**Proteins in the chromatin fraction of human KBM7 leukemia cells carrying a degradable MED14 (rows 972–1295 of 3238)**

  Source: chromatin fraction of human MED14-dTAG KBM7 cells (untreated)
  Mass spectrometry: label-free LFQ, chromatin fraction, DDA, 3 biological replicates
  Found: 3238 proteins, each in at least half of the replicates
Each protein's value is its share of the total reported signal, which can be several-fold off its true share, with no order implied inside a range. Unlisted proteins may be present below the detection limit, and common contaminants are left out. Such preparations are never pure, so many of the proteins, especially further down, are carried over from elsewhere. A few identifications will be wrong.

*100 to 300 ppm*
  ARF1/ARF3 – ADP-ribosylation factor 1; known location: Golgi and synapse
  ARHGDIB – Rho GDP-dissociation inhibitor 2; known location: cytoplasm and cytosol
  ARID1B – AT-rich interactive domain-containing protein 1B; known location: nucleus
  ARPC1B – Actin-related protein 2/3 complex subunit 1B; known location: cytoplasm and cytoskeleton
  ATP5F1D – ATP synthase F(1) complex subunit delta, mitochondrial; known location: mitochondrion
  BRD2 – Bromodomain-containing protein 2; known location: nucleus and chromosome
  CDC42BPB – Serine/threonine-protein kinase MRCK beta; known location: cytoplasm and cell membrane
  CHAF1B – Chromatin assembly factor 1 subunit B; known location: nucleus and cytoplasm
  CHD3 – Chromodomain-helicase-DNA-binding protein 3; known location: nucleus and pml body
  CHEK1 – Serine/threonine-protein kinase Chk1; known location: nucleus and chromosome
  CMAS – N-acylneuraminate cytidylyltransferase; known location: nucleus
  CPSF4 – Cleavage and polyadenylation specificity factor subunit 4; known location: nucleus
  CREB1 – Cyclic AMP-responsive element-binding protein 1; known location: nucleus
  CSNK2A2 – Casein kinase II subunit alpha'; known location: nucleus and cytoplasm
  CWC27 – Spliceosome-associated protein CWC27 homolog; known location: nucleus
  CYC1 – Cytochrome c1, heme protein, mitochondrial; known location: mitochondrion
  DDX49 – Probable ATP-dependent RNA helicase DDX49; known location: nucleus and nucleolus
  DENR – Density-regulated protein; known location: cytoplasm
  DNAJC7 – DnaJ homolog subfamily C member 7; known location: cytoplasm and nucleus
  EIF3A – Eukaryotic translation initiation factor 3 subunit A; known location: cytoplasm
  ETFA – Electron transfer flavoprotein subunit alpha, mitochondrial; known location: mitochondrion
  ETV6 – Transcription factor ETV6; known location: nucleus
  EXOSC2 – Exosome complex component RRP4; known location: cytoplasm and nucleus
  FAM162A – Protein FAM162A; known location: mitochondrion
  FLI1 – Friend leukemia integration 1 transcription factor; known location: nucleus
  GART – Trifunctional purine biosynthetic protein adenosine-3
  GMPS – GMP synthase [glutamine-hydrolyzing]; known location: cytoplasm and cytosol
  GPX4 – Phospholipid hydroperoxide glutathione peroxidase GPX4; known location: mitochondrion and cytoplasm
  GRK2 – Beta-adrenergic receptor kinase 1; known location: cytoplasm and cell membrane
  GSTP1 – Glutathione S-transferase P; known location: cytoplasm and mitochondrion
  GTF2F1 – General transcription factor IIF subunit 1; known location: nucleus
  GTF3C3 – General transcription factor 3C polypeptide 3; known location: nucleus
  GTF3C5 – General transcription factor 3C polypeptide 5; known location: nucleus
  HSPB1 – Heat shock protein beta-1; known location: cytoplasm and nucleus
  IGF2BP2 – Insulin-like growth factor 2 mRNA-binding protein 2; known location: nucleus and cytoplasm
  ILKAP – Integrin-linked kinase-associated serine/threonine phosphatase 2C; known location: cytoplasm
  IMP4 – U3 small nucleolar ribonucleoprotein protein IMP4; known location: nucleus and nucleolus
  INTS4 – Integrator complex subunit 4; known location: nucleus and cytoplasm
  KAT6A – Histone acetyltransferase KAT6A; known location: nucleus and nucleolus
  KMT2A – Histone-lysine N-methyltransferase 2A; known location: nucleus
  KNOP1 – Lysine-rich nucleolar protein 1; known location: nucleus and nucleolus
  KPNA4 – Importin subunit alpha-3; known location: cytoplasm and nucleus
  LETM1 – Mitochondrial proton/calcium exchanger protein; known location: mitochondrion
  LSM3 – U6 snRNA-associated Sm-like protein LSm3; known location: nucleus
  LSM6 – U6 snRNA-associated Sm-like protein LSm6; known location: cytoplasm and nucleus
  MLEC – Malectin; known location: endoplasmic reticulum
  MOGS – Mannosyl-oligosaccharide glucosidase; known location: endoplasmic reticulum
  MPHOSPH8 – M-phase phosphoprotein 8; known location: nucleus and chromosome
  MTF2 – Metal-response element-binding transcription factor 2; known location: nucleus
  NCAPH – Condensin complex subunit 2; known location: nucleus and cytoplasm
  NOL7 – U3 small nucleolar RNA-associated protein NOL7; known location: nucleus and nucleolus
  NOL8 – Nucleolar protein 8; known location: nucleus and nucleolus
  NOL9 – Polynucleotide 5'-hydroxyl-kinase NOL9; known location: nucleus and nucleolus
  NSD2 – Histone-lysine N-methyltransferase NSD2; known location: nucleus and chromosome
  NUP43 – Nucleoporin Nup43; known location: chromosome and centromere
  ORC5 – Origin recognition complex subunit 5; known location: nucleus and chromosome
  P4HB – Protein disulfide-isomerase; known location: endoplasmic reticulum and melanosome
  PAXBP1 – PAX3- and PAX7-binding protein 1; known location: nucleus
  PDIA5 – Protein disulfide-isomerase A5; known location: endoplasmic reticulum
  PNPT1 – Polyribonucleotide nucleotidyltransferase 1, mitochondrial; known location: cytoplasm and mitochondrion
  POLE – DNA polymerase epsilon catalytic subunit A; known location: nucleus
  POLR1C – DNA-directed RNA polymerases I and III subunit RPAC1; known location: nucleus and nucleolus
  POLR2C – DNA-directed RNA polymerase II subunit RPB3; known location: nucleus
  POM121C – Nuclear envelope pore membrane protein POM 121C; known location: nucleus and nuclear pore complex
  PPIH – Peptidyl-prolyl cis-trans isomerase H; known location: nucleus and cytoplasm
  PPIL1 – Peptidyl-prolyl cis-trans isomerase-like 1; known location: nucleus
  PPP2CB – Serine/threonine-protein phosphatase 2A catalytic subunit beta isoform; known location: cytoplasm and nucleus
  PQBP1 – Polyglutamine-binding protein 1; known location: nucleus and cytoplasmic granule
  PSMD2 – 26S proteasome non-ATPase regulatory subunit 2
  PTDSS1 – Phosphatidylserine synthase 1; known location: endoplasmic reticulum
  RAB11B/RAB11A – Ras-related protein Rab-11B; known location: recycling endosome membrane and cytoplasmic vesicle
  RAB6A/RAB6B – Ras-related protein Rab-6A; known location: Golgi and cytoplasmic vesicle
  RB1 – Retinoblastoma-associated protein; known location: nucleus and cytoplasm
  RBBP6 – E3 ubiquitin-protein ligase RBBP6; known location: nucleus and nucleolus
  RBM42 – RNA-binding protein 42; known location: nucleus and cytoplasm
  RNF40 – E3 ubiquitin-protein ligase BRE1B; known location: nucleus
  RPL36A – Large ribosomal subunit protein eL42; known location: cytoplasm
  RPRD1B – Regulation of nuclear pre-mRNA domain-containing protein 1B; known location: nucleus
  RRP15 – RRP15-like protein
  RSRC2 – Arginine/serine-rich coiled-coil protein 2
  SAMM50 – Sorting and assembly machinery component 50 homolog; known location: mitochondrion and cytoplasm
  SEC11A – Signal peptidase complex catalytic subunit SEC11A; known location: endoplasmic reticulum
  SEC61B – Protein transport protein Sec61 subunit beta; known location: endoplasmic reticulum
  SEPTIN8 – Septin-8; known location: cytoplasm and cytoskeleton
  SERF2 – Small EDRK-rich factor 2
  SLC25A1 – Tricarboxylate transport protein, mitochondrial; known location: mitochondrion
  SPOUT1 – 28S rRNA (uridine-N(3))-methyltransferase; known location: cytoplasm and cytoskeleton
  SPTBN1 – Spectrin beta chain, non-erythrocytic 1; known location: cytoplasm and cytoskeleton
  SSR1 – Translocon-associated protein subunit alpha; known location: endoplasmic reticulum
  TAF6 – Transcription initiation factor TFIID subunit 6; known location: nucleus
  THOC3 – THO complex subunit 3; known location: nucleus
  THOC7 – THO complex subunit 7; known location: cytoplasm and nucleus
  TIA1 – Cytotoxic granule associated RNA binding protein TIA1; known location: nucleus and cytoplasm
  TIMM50 – Mitochondrial import inner membrane translocase subunit TIM50; known location: mitochondrion and nucleus
  TOMM22 – Mitochondrial import receptor subunit TOM22 homolog; known location: mitochondrion
  TRAP1 – Heat shock protein 75 kDa, mitochondrial; known location: mitochondrion
  TXLNA – Alpha-taxilin
  TXN – Thioredoxin; known location: nucleus and cytoplasm
  TXNL1 – Thioredoxin-like protein 1; known location: cytoplasm and nucleus
  UQCRB – Cytochrome b-c1 complex subunit 7; known location: mitochondrion
  UQCRH – Cytochrome b-c1 complex subunit 6, mitochondrial; known location: mitochondrion
  UTP3 – Something about silencing protein 10; known location: nucleus and nucleolus
  VIRMA – Protein virilizer homolog; known location: nucleus and nucleoplasm
  XRCC1 – X-ray repair cross complementing 1
  YTHDC1 – YTH domain-containing protein 1; known location: nucleus
  ZC3H15 – Zinc finger CCCH domain-containing protein 15; known location: cytoplasm and nucleus
  ZNF592 – Zinc finger protein 592; known location: nucleus
  ZRANB2 – Zinc finger Ran-binding domain-containing protein 2; known location: nucleus

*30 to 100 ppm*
  ABI1 – Abl interactor 1; known location: cytoplasm and nucleus
  ACAD9 – Complex I assembly factor ACAD9, mitochondrial; known location: mitochondrion
  ACOT13 – Acyl-coenzyme A thioesterase 13; known location: cytoplasm and cytosol
  ACTR1A – Alpha-centractin; known location: cytoplasm and cytoskeleton
  AGK – Acylglycerol kinase, mitochondrial; known location: mitochondrion
  AHNAK – Neuroblast differentiation-associated protein AHNAK; known location: nucleus
  AKAP8 – A-kinase anchor protein 8; known location: nucleus and nucleolus
  ALKBH5 – RNA demethylase ALKBH5; known location: nucleus
  ANAPC1 – Anaphase-promoting complex subunit 1
  ANAPC5 – Anaphase-promoting complex subunit 5; known location: nucleus and cytoplasm
  ANP32E – Acidic leucine-rich nuclear phosphoprotein 32 family member E; known location: cytoplasm and nucleus
  ARCN1 – Coatomer subunit delta; known location: cytoplasm and Golgi
  ARID3A – AT-rich interactive domain-containing protein 3A; known location: nucleus and cytoplasm
  ARID3B – AT-rich interactive domain-containing protein 3B; known location: nucleus
  ATIC – Bifunctional purine biosynthesis protein ATIC; known location: cytoplasm and cytosol
  ATM – Serine-protein kinase ATM; known location: nucleus and cytoplasmic vesicle
  ATP5MG – ATP synthase F(0) complex subunit g, mitochondrial; known location: mitochondrion
  ATP5MK – ATP synthase F(0) complex subunit k, mitochondrial; known location: mitochondrion
  ATP5PF – ATP synthase peripheral stalk subunit F6, mitochondrial; known location: mitochondrion
  B4DLN1 – Mitochondrial dicarboxylate carrier
  BCCIP – BRCA2 and CDKN1A-interacting protein; known location: nucleus and cytoplasm
  BRD7 – Bromodomain-containing protein 7; known location: nucleus and chromosome
  BUD13 – BUD13 homolog; known location: nucleus
  BZW2 – eIF5-mimic protein 1; known location: cytoplasm
  C8orf33 – UPF0488 protein C8orf33
  CAD – Multifunctional protein CAD; known location: cytoplasm and nucleus
  CALM3/CALM2/CALM1 – Calmodulin-3; known location: cytoplasm and cytoskeleton
  CAND1 – Cullin-associated NEDD8-dissociated protein 1; known location: cytoplasm and nucleus
  CAPZB – F-actin-capping protein subunit beta; known location: cytoplasm and cytoskeleton
  CCDC137 – Coiled-coil domain-containing protein 137; known location: chromosome
  CCNA2 – Cyclin-A2; known location: nucleus and cytoplasm
  CD2BP2 – CD2 antigen cytoplasmic tail-binding protein 2; known location: cytoplasm and nucleus
  CDC16 – Cell division cycle protein 16 homolog; known location: cytoplasm and cytoskeleton
  CDYL – Chromodomain Y-like protein; known location: nucleus and chromosome
  CENPC – Centromere protein C; known location: nucleus and chromosome
  CGAS – Cyclic GMP-AMP synthase; known location: nucleus and chromosome
  CHD1L – Chromodomain-helicase-DNA-binding protein 1-like; known location: nucleus and chromosome
  CLIP2 – CAP-Gly domain-containing linker protein 2; known location: cytoplasm and cytoskeleton
  CORO7 – Coronin-7; known location: Golgi and cytoplasmic vesicle
  COX4I1 – Cytochrome c oxidase subunit 4 isoform 1, mitochondrial; known location: mitochondrion
  COX5A – Cytochrome c oxidase subunit 5A, mitochondrial; known location: mitochondrion
  COX5B – Cytochrome c oxidase subunit 5B, mitochondrial; known location: mitochondrion
  COX6B1 – Cytochrome c oxidase subunit 6B1; known location: mitochondrion
  COX6C – Cytochrome c oxidase subunit 6C; known location: mitochondrion
  CSNK1A1 – Casein kinase I isoform alpha; known location: cytoplasm and cytoskeleton
  CTDSPL2 – CTD small phosphatase-like protein 2
  CTR9 – RNA polymerase-associated protein CTR9 homolog; known location: nucleus
  CUL4B – Cullin-4B; known location: cytoplasm and nucleus
  CUSTOS – Protein CUSTOS; known location: nucleus
  CUX1 – Homeobox protein cut-like 1; known location: nucleus
  DDX19A/DDX19B – ATP-dependent RNA helicase DDX19A; known location: cytoplasm and nucleus
  DDX52 – Probable ATP-dependent RNA helicase DDX52; known location: nucleus and nucleolus
  DERL1 – Derlin-1; known location: endoplasmic reticulum
  DHX16 – Pre-mRNA-splicing factor ATP-dependent RNA helicase DHX16; known location: nucleus and nucleoplasm
  DHX36 – ATP-dependent DNA/RNA helicase DHX36; known location: nucleus and cytoplasm
  DHX8 – ATP-dependent RNA helicase DHX8; known location: nucleus
  DIMT1 – Dimethyladenosine transferase; known location: nucleus and nucleoplasm
  DLD – Dihydrolipoyl dehydrogenase, mitochondrial; known location: mitochondrion and nucleus
  DLST – Dihydrolipoyllysine-residue succinyltransferase component of 2-oxoglutarate dehydrogenase complex, mitochondrial; known location: mitochondrion and nucleus
  DNAJC2 – DnaJ homolog subfamily C member 2; known location: nucleus and cytoplasm
  DNAJC9 – DnaJ homolog subfamily C member 9; known location: nucleus and cytoplasm
  DNMT3B – DNA (cytosine-5)-methyltransferase 3B; known location: nucleus
  DPY30 – Protein dpy-30 homolog; known location: nucleus and Golgi
  DPYSL2 – Dihydropyrimidinase-related protein 2; known location: cytoplasm and cytosol
  ECI2 – Enoyl-CoA delta isomerase 2; known location: mitochondrion and peroxisome
  EDF1 – Endothelial differentiation-related factor 1; known location: cytoplasm and nucleus
  EIF3B – Eukaryotic translation initiation factor 3 subunit B; known location: cytoplasm and stress granule
  EIF3C/EIF3CL – Eukaryotic translation initiation factor 3 subunit C; known location: cytoplasm
  EIF3D – Eukaryotic translation initiation factor 3 subunit D; known location: cytoplasm
  EIF3E – Eukaryotic translation initiation factor 3 subunit E; known location: cytoplasm and nucleus
  EIF3I – Eukaryotic translation initiation factor 3 subunit I; known location: cytoplasm
  EIF3L – Eukaryotic translation initiation factor 3 subunit L; known location: cytoplasm
  EIF5 – Eukaryotic translation initiation factor 5; known location: cytoplasm
  ELOB – Elongin-B; known location: nucleus
  ELOC – Elongin-C; known location: nucleus
  ELOVL5 – Very long chain fatty acid elongase 5; known location: endoplasmic reticulum and cell projection
  EMC2 – ER membrane protein complex subunit 2; known location: endoplasmic reticulum
  ENO1 – Alpha-enolase; known location: cytoplasm and cell membrane
  ETF1 – Eukaryotic peptide chain release factor subunit 1; known location: cytoplasm
  ETFB – Electron transfer flavoprotein subunit beta; known location: mitochondrion
  EXOC4 – Exocyst complex component 4; known location: midbody and midbody ring
  EXOSC5 – Exosome complex component RRP46; known location: nucleus and nucleolus
  FSCN1 – Fascin; known location: cytoplasm and cytosol
  FYTTD1 – UAP56-interacting factor; known location: nucleus and nucleoplasm
  GNAI2 – Guanine nucleotide-binding protein G(i) subunit alpha-2; known location: cytoplasm and cytoskeleton
  GPATCH8 – G patch domain-containing protein 8
  GTF3C2 – General transcription factor 3C polypeptide 2; known location: nucleus
  HDGFL3 – Hepatoma-derived growth factor-related protein 3; known location: nucleus
  HMMR – Hyaluronan mediated motility receptor; known location: cell surface and cytoplasm
  HSPA14 – Heat shock 70 kDa protein 14; known location: cytoplasm and cytosol
  IKZF1 – DNA-binding protein Ikaros; known location: nucleus and cytoplasm
  ILK – Scaffold protein ILK; known location: cell junction and focal adhesion
  ING5 – Inhibitor of growth protein 5; known location: nucleus and chromosome
  INTS10 – Integrator complex subunit 10; known location: nucleus
  INTS13 – Integrator complex subunit 13; known location: nucleus and cytoplasm
  INTS6 – Integrator complex subunit 6; known location: nucleus and chromosome
  IPO5 – Importin-5; known location: cytoplasm and nucleus
  IPO7 – Importin-7; known location: cytoplasm and nucleus
  KHDRBS3 – KH domain-containing, RNA-binding, signal transduction-associated protein 3; known location: nucleus
  KIN – DNA/RNA-binding protein KIN17; known location: nucleus and cytoplasm
  KPNA1 – Importin subunit alpha-5; known location: cytoplasm and nucleus
  KPNA3 – Importin subunit alpha-4; known location: cytoplasm and nucleus
  KTN1 – Kinectin; known location: endoplasmic reticulum
  LARP7 – La-related protein 7; known location: nucleus and nucleoplasm
  LENG8 – Leukocyte receptor cluster member 8
  LIMS1 – LIM and senescent cell antigen-like-containing domain protein 1; known location: cell junction and focal adhesion
  LONP1 – Lon protease homolog, mitochondrial; known location: mitochondrion
  LRWD1 – Leucine-rich repeat and WD repeat-containing protein 1; known location: nucleus and chromosome
  LSM4 – U6 snRNA-associated Sm-like protein LSm4; known location: nucleus
  MAP7D3 – MAP7 domain-containing protein 3; known location: cytoplasm and cytoskeleton
  MBD2 – Methyl-CpG-binding domain protein 2; known location: nucleus and chromosome
  MBNL1 – Muscleblind-like protein 1; known location: nucleus and cytoplasm
  MEAF6 – Chromatin modification-related protein MEAF6; known location: nucleus and nucleolus
  MED12 – Mediator of RNA polymerase II transcription subunit 12; known location: nucleus
  METAP1 – Methionine aminopeptidase 1; known location: cytoplasm
  MGA – MAX gene-associated protein; known location: nucleus
  MTHFD2 – Bifunctional methylenetetrahydrofolate dehydrogenase/cyclohydrolase, mitochondrial; known location: mitochondrion
  MYEF2 – Myelin expression factor 2; known location: nucleus
  MYL12A/MYL12B/MYL9 – Myosin regulatory light chain 12A
  NCAPD3 – Condensin-2 complex subunit D3; known location: nucleus
  NCBP2 – Nuclear cap-binding protein subunit 2; known location: nucleus and cytoplasm
  NCBP3 – Nuclear cap-binding protein subunit 3; known location: nucleus and cytoplasm
  NDC1 – Nucleoporin NDC1; known location: nucleus and nuclear pore complex
  NDUFA9 – NADH dehydrogenase [ubiquinone] 1 alpha subcomplex subunit 9, mitochondrial; known location: mitochondrion
  NDUFB10 – NADH dehydrogenase [ubiquinone] 1 beta subcomplex subunit 10; known location: mitochondrion
  NDUFS3 – NADH dehydrogenase [ubiquinone] iron-sulfur protein 3, mitochondrial; known location: mitochondrion
  NDUFV2 – NADH dehydrogenase [ubiquinone] flavoprotein 2, mitochondrial; known location: mitochondrion
  NLE1 – Notchless protein homolog 1; known location: nucleus and nucleolus
  NSMCE1 – Non-structural maintenance of chromosomes element 1 homolog; known location: nucleus and chromosome
  NUDCD1 – NudC domain-containing protein 1; known location: cytoplasm and nucleus
  NUP37 – Nucleoporin Nup37; known location: chromosome and centromere
  ORC4 – Origin recognition complex subunit 4; known location: nucleus
  PAF1 – RNA polymerase II-associated factor 1 homolog; known location: nucleus
  PARN – Poly(A)-specific ribonuclease PARN; known location: nucleus and cytoplasm
  PCF11 – Pre-mRNA cleavage complex 2 protein Pcf11; known location: nucleus
  PCID2 – PCI domain-containing protein 2; known location: cytoplasm and nucleus
  PDCD6 – Programmed cell death protein 6; known location: endoplasmic reticulum and cytoplasmic vesicle
  PGAM1 – Phosphoglycerate mutase 1
  PGAM5 – Serine/threonine-protein phosphatase PGAM5, mitochondrial; known location: mitochondrion
  PGD – 6-phosphogluconate dehydrogenase, decarboxylating; known location: cytoplasm
  PHGDH – D-3-phosphoglycerate dehydrogenase
  PHIP – PH-interacting protein; known location: nucleus
  PLEC – Plectin; known location: cytoplasm and cytoskeleton
  POLR1D – DNA-directed RNA polymerases I and III subunit RPAC2; known location: nucleus and nucleolus
  PPA1 – Inorganic pyrophosphatase; known location: cytoplasm
  PPP1R10 – Serine/threonine-protein phosphatase 1 regulatory subunit 10; known location: nucleus and chromosome
  PPWD1 – Peptidylprolyl isomerase domain and WD repeat-containing protein 1; known location: nucleus
  PRDX6 – Peroxiredoxin-6; known location: cytoplasm and lysosome
  PRPF38A – Pre-mRNA-splicing factor 38A; known location: nucleus
  PRPF38B – Pre-mRNA-splicing factor 38B; known location: nucleus
  PSMC2 – 26S proteasome regulatory subunit 7; known location: cytoplasm
  PSMD1 – 26S proteasome non-ATPase regulatory subunit 1
  PSMD11 – 26S proteasome non-ATPase regulatory subunit 11; known location: nucleus and cytoplasm
  PTRH2 – Peptidyl-tRNA hydrolase 2, mitochondrial; known location: mitochondrion
  RAB14 – Ras-related protein Rab-14; known location: recycling endosome and early endosome membrane
  RAB1B/RAB1C – Ras-related protein Rab-1B; known location: cytoplasm and membrane
  RAC2 – Ras-related C3 botulinum toxin substrate 2; known location: cytoplasm
  RAP1A – Ras-related protein Rap-1A; known location: cell membrane and cytoplasm
  RBM7 – RNA-binding protein 7; known location: nucleus and nucleoplasm
  RBMX2 – RNA-binding motif protein, X-linked 2; known location: nucleus
  REXO4 – RNA exonuclease 4; known location: nucleus and nucleolus
  RNF169 – E3 ubiquitin-protein ligase RNF169; known location: chromosome and nucleus
  RNF20 – E3 ubiquitin-protein ligase BRE1A; known location: nucleus
  RPL37A – Large ribosomal subunit protein eL43; known location: cytoplasm
  RPL38 – Large ribosomal subunit protein eL38; known location: cytoplasm
  RPS19BP1 – Active regulator of SIRT1; known location: nucleus and nucleolus
  RPS29 – Small ribosomal subunit protein uS14; known location: cytoplasm and cytosol
  RSL24D1 – Probable ribosome biogenesis protein RLP24; known location: nucleus and nucleolus
  S100A11 – Protein S100-A11; known location: cytoplasm and nucleus
  S100A4 – Protein S100-A4; known location: secreted and nucleus
  SAMD1 – Sterile alpha motif domain-containing protein 1; known location: nucleus and chromosome
  SAMSN1 – SAM domain-containing protein SAMSN-1; known location: nucleus and cytoplasm
  SAP30BP – SAP30-binding protein; known location: nucleus
  SATB2 – DNA-binding protein SATB2; known location: nucleus
  SDHA – Succinate dehydrogenase [ubiquinone] flavoprotein subunit, mitochondrial; known location: mitochondrion
  SEC23B – Protein transport protein Sec23B; known location: cytoplasmic vesicle and copii-coated vesicle membrane
  SKIC8 – Superkiller complex protein 8; known location: nucleus and cytoplasm
  SLFN11 – Schlafen family member 11; known location: nucleus and chromosome
  SLITRK6 – SLIT and NTRK-like protein 6; known location: cell membrane
  SMAD2/SMAD3 – Mothers against decapentaplegic homolog 2; known location: cytoplasm and nucleus
  SMC5 – Structural maintenance of chromosomes protein 5; known location: nucleus and chromosome
  SNRNP27 – U4/U6.U5 small nuclear ribonucleoprotein 27 kDa protein; known location: nucleus
  SP1 – Transcription factor Sp1; known location: nucleus and cytoplasm
  SPTAN1 – Spectrin alpha chain, non-erythrocytic 1; known location: cytoplasm and cytoskeleton
  SRSF4 – Serine/arginine-rich splicing factor 4; known location: nucleus
  STK26/STK24 – Serine/threonine-protein kinase 26; known location: cytoplasm and Golgi
  STK35/PDIK1L – Serine/threonine-protein kinase 35; known location: nucleus and nucleolus
  STOM – Stomatin; known location: cell membrane and cytoplasm
  SURF6 – Surfeit locus protein 6; known location: nucleus and nucleoplasm
  SUV39H1 – Histone-lysine N-methyltransferase SUV39H1; known location: nucleus and nucleoplasm
  TAF2 – Transcription initiation factor TFIID subunit 2; known location: nucleus
  TAF5L – TAF5-like RNA polymerase II p300/CBP-associated factor-associated factor 65 kDa subunit 5L; known location: nucleus
  TARS1 – Threonine--tRNA ligase 1, cytoplasmic; known location: cytoplasm
  TBL1XR1 – F-box-like/WD repeat-containing protein TBL1XR1; known location: nucleus
  TERF2IP – Telomeric repeat-binding factor 2-interacting protein 1; known location: nucleus and cytoplasm
  TMED10 – Transmembrane emp24 domain-containing protein 10; known location: endoplasmic reticulum and Golgi
  TMEM33 – Transmembrane protein 33; known location: endoplasmic reticulum and melanosome
  TMEM97 – Sigma intracellular receptor 2; known location: rough endoplasmic reticulum membrane and nucleus
  TP53 – Cellular tumor antigen p53; known location: cytoplasm and nucleus
  TRIM25 – E3 ubiquitin/ISG15 ligase TRIM25; known location: cytoplasm and stress granule
  TUBA4A – Tubulin alpha-4A chain; known location: cytoplasm and cytoskeleton
  TUBG1/TUBG2 – Tubulin gamma-1 chain; known location: cytoplasm and cytoskeleton
  UBL5 – Ubiquitin-like protein 5; known location: cytoplasm and nucleus
  USP36 – Ubiquitin carboxyl-terminal hydrolase 36; known location: nucleus and nucleolus
  UTP25 – U3 small nucleolar RNA-associated protein 25 homolog; known location: nucleus and nucleolus
  VARS1 – Valine--tRNA ligase
  WDR1 – WD repeat-containing protein 1; known location: cytoplasm and cytoskeleton
  YWHAB – 14-3-3 protein beta/alpha; known location: cytoplasm and melanosome
  ZC3H13 – Zinc finger CCCH domain-containing protein 13; known location: nucleus and nucleoplasm
  ZC3H4 – Zinc finger CCCH domain-containing protein 4; known location: chromosome
  ZCCHC8 – Zinc finger CCHC domain-containing protein 8; known location: nucleus and nucleoplasm
  ZMYM2 – Zinc finger MYM-type protein 2; known location: nucleus
  ZNF148 – Zinc finger protein 148; known location: nucleus
  ZNF22 – Zinc finger protein 22; known location: nucleus
  ZNF281 – Zinc finger protein 281; known location: nucleus
  ZNF384 – Zinc finger protein 384; known location: nucleus